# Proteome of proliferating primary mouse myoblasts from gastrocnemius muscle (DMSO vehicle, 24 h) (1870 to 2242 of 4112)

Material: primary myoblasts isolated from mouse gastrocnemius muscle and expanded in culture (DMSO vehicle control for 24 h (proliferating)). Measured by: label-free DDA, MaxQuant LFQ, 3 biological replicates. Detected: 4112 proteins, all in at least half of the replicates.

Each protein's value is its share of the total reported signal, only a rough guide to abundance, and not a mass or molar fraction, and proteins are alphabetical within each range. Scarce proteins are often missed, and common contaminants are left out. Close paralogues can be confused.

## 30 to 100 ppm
gene	protein_name
Aars2	Alanine--tRNA ligase, mitochondrial
Abhd12	Lysophosphatidylserine lipase ABHD12
Acat2	Acetyl-CoA acetyltransferase, cytosolic
Actr1a	Alpha-centractin
Adam10	Disintegrin and metalloproteinase domain-containing protein 10
Adsl	Adenylosuccinate lyase
Ago2	Protein argonaute-2
Aimp2	Aminoacyl tRNA synthase complex-interacting multifunctional protein 2
Aldh3a2	Aldehyde dehydrogenase family 3 member A2
Anapc5	Anaphase-promoting complex subunit 5
Angptl2	Angiopoietin-related protein 2
Ap1g1	AP-1 complex subunit gamma-1
Apmap	Adipocyte plasma membrane-associated protein
Arfip1	Arfaptin-1
Arhgap1	Rho GTPase-activating protein 1
Armcx3	Armadillo repeat-containing X-linked protein 3
Asns	Asparagine synthetase [glutamine-hydrolyzing]
Atox1	Copper transport protein ATOX1
Atp6v1e1	V-type proton ATPase subunit E 1
Atxn2	Ataxin-2
Bcat2	Branched-chain-amino-acid aminotransferase, mitochondrial
Bzw2	eIF5-mimic protein 1
Cacna2d1	Voltage-dependent calcium channel subunit alpha-2/delta-1
Ccdc86	Coiled-coil domain-containing protein 86
Cd9	CD9 antigen
Cdc23	Cell division cycle protein 23 homolog
Cdc40	Pre-mRNA-processing factor 17
Cdk4	Cyclin-dependent kinase 4
Cdkn2a	Tumor suppressor ARF
Cdkn2aip	CDKN2A-interacting protein
Chp1	Calcineurin B homologous protein 1
Cisd2	CDGSH iron-sulfur domain-containing protein 2
Clasp1	CLIP-associating protein 1
Clybl	Citramalyl-CoA lyase, mitochondrial
Cndp2	Cytosolic non-specific dipeptidase
Coa7	Cytochrome c oxidase assembly factor 7
Cox7c	Cytochrome c oxidase subunit 7C, mitochondrial
Cpsf7	Cleavage and polyadenylation specificity factor subunit 7
Cpt1a	Carnitine O-palmitoyltransferase 1, liver isoform
Creld1	Protein disulfide isomerase Creld1
Crk	Adapter molecule crk
Crnkl1	Crooked neck-like protein 1
Csrp2	Cysteine and glycine-rich protein 2
Cul1	Cullin-1
Cul3	Cullin-3
Cwc15	Spliceosome-associated protein CWC15 homolog
Dag1	Dystroglycan 1
Dbnl	Drebrin-like protein
Dcaf8	DDB1- and CUL4-associated factor 8
Dclk1	Serine/threonine-protein kinase DCLK1
Ddrgk1	DDRGK domain-containing protein 1
Ddx10	Probable ATP-dependent RNA helicase DDX10
Ddx51	ATP-dependent RNA helicase DDX51
Derl1	Derlin-1
Dhx37	DEAH (Asp-Glu-Ala-His) box polypeptide 37
Dnajb12	DnaJ homolog subfamily B member 12
Dnajb4	DnaJ homolog subfamily B member 4
Dohh	Deoxyhypusine hydroxylase
Dynap	Dynactin associated protein
Dync1i2	Cytoplasmic dynein 1 intermediate chain 2
Dynlrb1	Dynein light chain roadblock-type 1
Eci2	Enoyl-CoA delta isomerase 2
Eef1e1	Eukaryotic translation elongation factor 1 epsilon-1
Egfr	Epidermal growth factor receptor
Ehd2	EH domain-containing protein 2
Eif2b2	Translation initiation factor eIF2B subunit beta
Elac2	Zinc phosphodiesterase ELAC protein 2
Emc7	Endoplasmic reticulum membrane protein complex subunit 7
Epdr1	Mammalian ependymin-related protein 1
Erbb2/Erbb4	Receptor tyrosine-protein kinase erbB-2
Exosc4	Exosome complex component RRP41
Exosc5	Exosome complex component RRP46
Exosc8	Exosome complex component RRP43
Fads1	Acyl-CoA (8-3)-desaturase
Fads3	Fatty acid desaturase 3
Fam136a	Protein FAM136A
Fermt2	Fermitin family homolog 2
Fndc3b	Fibronectin type III domain-containing protein 3B
Gfer	FAD-linked sulfhydryl oxidase ALR
Gigyf2	GRB10-interacting GYF protein 2
Glod4	Glyoxalase domain-containing protein 4
Gmfb	Glia maturation factor beta
Gnb4	Guanine nucleotide-binding protein subunit beta-4
Gps1	COP9 signalosome complex subunit 1
Gpt2	Alanine aminotransferase 2
Grb2	Growth factor receptor-bound protein 2
Gsr	Glutathione reductase, mitochondrial
Hacd3	Very-long-chain (3R)-3-hydroxyacyl-CoA dehydratase 3
Hint2	Adenosine 5'-monophosphoramidase HINT2
Hspa14	Heat shock 70 kDa protein 14
Ide	Insulin-degrading enzyme
Irf2bp2	Interferon regulatory factor 2-binding protein 2
Iscu	Iron-sulfur cluster assembly enzyme ISCU
Isyna1	Inositol-3-phosphate synthase 1
Itgb6	Integrin beta-6
Itpa	Inosine triphosphate pyrophosphatase
Jam3	Junctional adhesion molecule C
Jmjd1c	Probable JmjC domain-containing histone demethylation protein 2C
Jup	Junction plakoglobin
Kank2	KN motif and ankyrin repeat domain-containing protein 2
Kpna6	Importin subunit alpha-7
Lamtor3	Ragulator complex protein LAMTOR3
Lamtor5	Ragulator complex protein LAMTOR5
Lgmn	Legumain
Lig3	DNA ligase 3
Lims1	LIM and senescent cell antigen-like-containing domain protein 1
Lin7c	Protein lin-7 homolog C
Lnpk	Endoplasmic reticulum junction formation protein lunapark
Lsm3	U6 snRNA-associated Sm-like protein LSm3
Lsm4	U6 snRNA-associated Sm-like protein LSm4
Lsm6	U6 snRNA-associated Sm-like protein LSm6
Mad1l1	Mitotic spindle assembly checkpoint protein MAD1
Map1s	Microtubule-associated protein 1S
Map4k4	Mitogen-activated protein kinase kinase kinase kinase 4
Mavs	Mitochondrial antiviral-signaling protein
Mboat7	Membrane-bound acylglycerophosphatidylinositol O-acyltransferase MBOAT7
Mcat	Malonyl-CoA-acyl carrier protein transacylase, mitochondrial
Mccc1	Methylcrotonoyl-CoA carboxylase subunit alpha, mitochondrial
Mccc2	Methylcrotonoyl-CoA carboxylase beta chain, mitochondrial
Micos10	MICOS complex subunit Mic10
Mmgt1	ER membrane protein complex subunit 5
Mmut	Methylmalonyl-CoA mutase, mitochondrial
Mprip	Myosin phosphatase Rho-interacting protein
Mpst	3-mercaptopyruvate sulfurtransferase
Mre11	Double-strand break repair protein MRE11
Mrpl14	Large ribosomal subunit protein uL14m
Mrpl16	Large ribosomal subunit protein uL16m
Mrpl23	Large ribosomal subunit protein uL23m
Mrpl28	Large ribosomal subunit protein bL28m
Mrpl38	Large ribosomal subunit protein mL38
Mrpl40	Large ribosomal subunit protein mL40
Mrpl49	Large ribosomal subunit protein mL49
Mrpl50	Large ribosomal subunit protein mL50
Mrpl53	Large ribosomal subunit protein mL53
Mrpl58	Large ribosomal subunit protein mL62
Mrps17	Small ribosomal subunit protein uS17m
Mrps28	Small ribosomal subunit protein bS1m
Msmo1	Methylsterol monooxygenase 1
Mtarc2	Mitochondrial amidoxime reducing component 2
Mtch1	Mitochondrial carrier homolog 1
Mtnd5	NADH-ubiquinone oxidoreductase chain 5
Mxra7	Matrix-remodeling-associated protein 7
Myo15a	Unconventional myosin-XV
Naa50	N-alpha-acetyltransferase 50
Naxd	ATP-dependent (S)-NAD(P)H-hydrate dehydratase
Ncapd2	Condensin complex subunit 1
Ncor2	Nuclear receptor corepressor 2
Ndufaf7	Protein arginine methyltransferase NDUFAF7, mitochondrial
Ndufb1	NADH dehydrogenase [ubiquinone] 1 beta subcomplex subunit 1
Ndufb11	NADH dehydrogenase [ubiquinone] 1 beta subcomplex subunit 11, mitochondrial
Nfic	Nuclear factor 1 C-type
Nif3l1	NIF3-like protein 1
Nipsnap3b	Protein NipSnap homolog 3B
Nisch	Nischarin
Nit2	Omega-amidase NIT2
Nme4	Nucleoside diphosphate kinase, mitochondrial
Nol7	U3 small nucleolar RNA-associated protein NOL7
Nol9	Polynucleotide 5'-hydroxyl-kinase NOL9
Nom1	Nucleolar MIF4G domain-containing protein 1
Npc1	NPC intracellular cholesterol transporter 1
Nqo1	NAD(P)H dehydrogenase [quinone] 1
Nradd	Death domain-containing membrane protein NRADD
Nt5dc3	5'-nucleotidase domain-containing protein 3
Nucb2	Nucleobindin-2
Nudcd2	NudC domain-containing protein 2
Nup43	Nucleoporin Nup43
Nup58	Nucleoporin p58/p45
Oxa1l	Mitochondrial inner membrane protein OXA1L
P4ha2	Prolyl 4-hydroxylase subunit alpha-2
Pacsin1	Protein kinase C and casein kinase substrate in neurons protein 1
Pacsin2	Protein kinase C and casein kinase substrate in neurons protein 2
Pak2	Serine/threonine-protein kinase PAK 2
Pccb	Propionyl-CoA carboxylase beta chain, mitochondrial
Pcnp	PEST proteolytic signal-containing nuclear protein
Pcyox1l	Prenylcysteine oxidase 1-like
Pdcd5	Programmed cell death protein 5
Pdia5	Protein disulfide-isomerase A5
Pdlim5	PDZ and LIM domain protein 5
Pgls	6-phosphogluconolactonase
Pgm1	Phosphoglucomutase-1
Pitpna	Phosphatidylinositol transfer protein alpha isoform
Plau	Urokinase-type plasminogen activator
Poglut1	Protein O-glucosyltransferase 1
Polr1c	DNA-directed RNA polymerases I and III subunit RPAC1
Polr2h	DNA-directed RNA polymerases I, II, and III subunit RPABC3
Ppif	Peptidyl-prolyl cis-trans isomerase F, mitochondrial
Ppig	Peptidyl-prolyl cis-trans isomerase G
Ppil1	Peptidyl-prolyl cis-trans isomerase-like 1
Ppp1r10	Serine/threonine-protein phosphatase 1 regulatory subunit 10
Ppp2r5d	Serine/threonine-protein phosphatase 2A 56 kDa regulatory subunit
Ppp3ca/Ppp3cb	Protein phosphatase 3 catalytic subunit alpha
Ppp4r2	Serine/threonine-protein phosphatase 4 regulatory subunit 2
Praf2	PRA1 family protein 2
Prrc2a	Protein PRRC2A
Prune2	Protein prune homolog 2
Ptms	Parathymosin
Pum1	Pumilio homolog 1
Pvr	Poliovirus receptor
Rab35	Ras-related protein Rab-35
Rab5a	Ras-related protein Rab-5A
Rai14	Ankycorbin
Ranbp3	Ran-binding protein 3
Raver1	Ribonucleoprotein PTB-binding 1
Rbm34	RNA-binding protein 34
Rbm6	RNA binding motif protein 6
Rbm7	RNA-binding protein 7
Rbpms2	RNA-binding protein with multiple splicing 2
Relch	RAB11-binding protein RELCH
Rexo2	Oligoribonuclease, mitochondrial
Rfc4	Replication factor C subunit 4
Rhob	Rho-related GTP-binding protein RhoB
Rhot1	Mitochondrial Rho GTPase 1
Riox1	Ribosomal oxygenase 1
Riox2	Ribosomal oxygenase 2
Rnaset2b/Rnaset2a	Ribonuclease T2-B
Rpp30	Ribonuclease P protein subunit p30
Rprd1b	Regulation of nuclear pre-mRNA domain-containing protein 1B
Rsu1	Ras suppressor protein 1
Rtn1	Reticulon-1
Scaf11	SR-related CTD-associated factor 11
Sccpdh	Saccharopine dehydrogenase-like oxidoreductase
Sec11a	Signal peptidase complex catalytic subunit SEC11A
Sec23b	Protein transport protein Sec23B
Sema4c	Semaphorin-4C
Senp3	Sentrin-specific protease 3
Setdb1	Histone-lysine N-methyltransferase SETDB1
Sgta	Small glutamine-rich tetratricopeptide repeat-containing protein alpha
Shank3	SH3 and multiple ankyrin repeat domains protein 3
Sigmar1	Sigma non-opioid intracellular receptor 1
Slc38a2	Sodium-coupled neutral amino acid symporter 2
Slc6a6	Sodium- and chloride-dependent taurine transporter
Smpd4	Sphingomyelin phosphodiesterase 4
Snx2	Sorting nexin-2
Spryd4	SPRY domain-containing protein 4
Srp14	Signal recognition particle 14 kDa protein
Srp54	Signal recognition particle subunit SRP54
Srp9	Signal recognition particle 9 kDa protein
Stau1	Double-stranded RNA-binding protein Staufen homolog 1
Sting1	Stimulator of interferon genes protein
Stx5	Syntaxin-5
Stx7	Syntaxin-7
Supv3l1	ATP-dependent RNA helicase SUPV3L1, mitochondrial
Sypl1	Synaptophysin-like protein 1
Tbca	Tubulin-specific chaperone A
Tbl2	Transducin beta-like protein 2
Tcirg1	V-type proton ATPase subunit a
Tfam	Transcription factor A, mitochondrial
Thoc3	THO complex subunit 3
Thy1	Thy-1 membrane glycoprotein
Tln2	Talin-2
Tmed3	Transmembrane emp24 domain-containing protein 3
Tmem245	Transmembrane protein 245
Tmtc3	Protein O-mannosyl-transferase TMTC3
Tnks1bp1	182 kDa tankyrase-1-binding protein
Tnpo3	Transportin-3
Tomm5	Mitochondrial import receptor subunit TOM5 homolog
Tor1aip2	Torsin-1A-interacting protein 2
Trim33	E3 ubiquitin-protein ligase TRIM33
Trmt112	Multifunctional methyltransferase subunit TRM112-like protein
Trnt1	CCA tRNA nucleotidyltransferase 1, mitochondrial
Tubb3	Tubulin beta-3 chain
Txndc17	Thioredoxin domain-containing protein 17
Uba2	SUMO-activating enzyme subunit 2
Ube2d3/Ube2d2	Ubiquitin-conjugating enzyme E2 D3
Ube2i	SUMO-conjugating enzyme UBC9
Ube2k	Ubiquitin-conjugating enzyme E2 K
Ugcg	Ceramide glucosyltransferase
Ugp2	UTP--glucose-1-phosphate uridylyltransferase
Umps	Uridine 5'-monophosphate synthase
Urb1	Nucleolar pre-ribosomal-associated protein 1
Utp11	Probable U3 small nucleolar RNA-associated protein 11
Vps29	Vacuolar protein sorting-associated protein 29
Wars1	Tryptophan--tRNA ligase, cytoplasmic
Wdr26	WD repeat-containing protein 26
Wdr33	pre-mRNA 3' end processing protein WDR33
Wdr74	WD repeat-containing protein 74
Wdr77	Methylosome protein WDR77
Wnk1	Serine/threonine-protein kinase WNK1
Xirp2	Xin actin-binding repeat-containing protein 2
Xpo5	Exportin-5
Yipf5	Protein YIPF5
Ythdc1	YTH domain-containing protein 1
Ythdf2	YTH domain-containing family protein 2
Zbtb20	Zinc finger and BTB domain-containing protein 20
Zc3h15	Zinc finger CCCH domain-containing protein 15
Zc3hav1	Zinc finger CCCH-type antiviral protein 1
Zdbf2	DBF4-type zinc finger-containing protein 2 homolog
Zfpl1	Zinc finger protein-like 1

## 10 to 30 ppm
gene	name
Acadsb	Short/branched chain specific acyl-CoA dehydrogenase, mitochondrial
Afg3l1	Mitochondrial inner membrane m-AAA protease component AFG3L1
Agpat4	1-acyl-sn-glycerol-3-phosphate acyltransferase delta
Amfr	E3 ubiquitin-protein ligase AMFR
Ank3	Ankyrin-3
App	Amyloid-beta precursor protein
Arhgap21	Rho GTPase-activating protein 21
Carhsp1	Calcium-regulated heat stable protein 1
Cdk2ap1/Cdk2ap2	Cyclin-dependent kinase 2-associated protein 1
Cdk9	Cyclin-dependent kinase 9
Cdon	Cell adhesion molecule-related/down-regulated by oncogenes
Chchd6	MICOS complex subunit Mic25
Ckm	Creatine kinase M-type
Cops6	COP9 signalosome complex subunit 6
Dpm1	Dolichol-phosphate mannosyltransferase subunit 1
Ece1	Endothelin-converting enzyme 1
Eny2	Transcription and mRNA export factor ENY2
Ergic3	Endoplasmic reticulum-Golgi intermediate compartment protein 3
Exosc9	Exosome complex component RRP45
Fkbp11	Peptidyl-prolyl cis-trans isomerase FKBP11
Galnt12	Polypeptide N-acetylgalactosaminyltransferase 12
Gemin5	Gem-associated protein 5
Gfm2	Ribosome-releasing factor 2, mitochondrial
Ghitm	Growth hormone-inducible transmembrane protein
Gnaq	Guanine nucleotide-binding protein G(q) subunit alpha
Gng5	Guanine nucleotide-binding protein G(I)/G(S)/G(O) subunit gamma-5
Golga5	Golgin subfamily A member 5
Golim4	Golgi integral membrane protein 4
Gpx4	Phospholipid hydroperoxide glutathione peroxidase GPX4
Hdgfl2	Hepatoma-derived growth factor-related protein 2
Hgs	Hepatocyte growth factor-regulated tyrosine kinase substrate
Hnrnph3	Heterogeneous nuclear ribonucleoprotein H3
Ints4	Integrator complex subunit 4
Jpt2	Jupiter microtubule associated homolog 2
Lrrc47	Leucine-rich repeat-containing protein 47
Lsm12	Protein LSM12
Marchf5	E3 ubiquitin-protein ligase MARCHF5
Mat2b	Methionine adenosyltransferase 2 subunit beta
Me1	NADP-dependent malic enzyme
Mia2	Melanoma inhibitory activity protein 2
Micu1	Calcium uptake protein 1, mitochondrial
Morc2b	ATPase MORC2B
Mrpl2	Large ribosomal subunit protein uL2m
Mrps10	Small ribosomal subunit protein uS10m
Naa25	N-alpha-acetyltransferase 25, NatB auxiliary subunit
Naxe	NAD(P)H-hydrate epimerase
Ndufb6	NADH dehydrogenase [ubiquinone] 1 beta subcomplex subunit 6
Parp3	Protein mono-ADP-ribosyltransferase PARP3
Pbdc1	Protein PBDC1
Pecr	Peroxisomal trans-2-enoyl-CoA reductase
Pfkp	ATP-dependent 6-phosphofructokinase, platelet type
Pogz	Pogo transposable element with ZNF domain
Polr2i	DNA-directed RNA polymerase II subunit RPB9
Pom121	Nuclear envelope pore membrane protein POM 121
Ppp1cc	Serine/threonine-protein phosphatase PP1-gamma catalytic subunit
Prpf38a	Pre-mRNA-splicing factor 38A
Rars2	Probable arginine--tRNA ligase, mitochondrial
Rbx1	E3 ubiquitin-protein ligase RBX1
Rcor1	REST corepressor 1
Rfc3	Replication factor C subunit 3
Scaf1	Splicing factor, arginine/serine-rich 19
Sec24c	SEC24 homolog C, COPII coat complex component
Slc2a1	Solute carrier family 2, facilitated glucose transporter member 1
Smarcd2	SWI/SNF-related matrix-associated actin-dependent regulator of chromatin subfamily D member 2
Snx9	Sorting nexin-9
Sptlc2	Serine palmitoyltransferase 2
Stx4	Syntaxin-4
Synpo2	Synaptopodin-2
Tcaf2	TRPM8 channel-associated factor 2
Tex264	Testis-expressed protein 264 homolog
Tfg	TFG protein
Timm23	Mitochondrial import inner membrane translocase subunit Tim23
Timm29	Mitochondrial import inner membrane translocase subunit Tim29
Tmed1	Transmembrane emp24 domain-containing protein 1
Tmem11	Transmembrane protein 11, mitochondrial
Tnnt1	Troponin T, slow skeletal muscle
Tor1b	Torsin-1B
Tpbg	Trophoblast glycoprotein
Trrap	Transformation/transcription domain-associated protein
Tsn	Translin
Uchl3/Uchl4	Ubiquitin carboxyl-terminal hydrolase isozyme L3
Unc45b	Protein unc-45 homolog B
Uqcc2	Ubiquinol-cytochrome c reductase complex assembly factor 2
Usp10	Ubiquitin carboxyl-terminal hydrolase 10
Znf629	Zinc finger protein 629